# Caenorhabditis elegans rap-2 RAP homolog (Vertebrate Rap GTPase family) [O17599]

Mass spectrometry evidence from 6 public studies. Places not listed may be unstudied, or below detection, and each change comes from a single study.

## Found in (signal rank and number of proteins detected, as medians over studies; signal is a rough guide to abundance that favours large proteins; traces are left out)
  whole organism  #2400 of 5300 (1 study)
  whole body  #2500 of 5100 (2 studies, 2300 to 2800)
  young adult  #3000 of 5400 (1 study)
  whole animal  #3500 of 6000 (1 study)

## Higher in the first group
  day 6 vs day 0, wild type, in insoluble protein aggregates from Caenorhabditis elegans: 1.8× (n=3)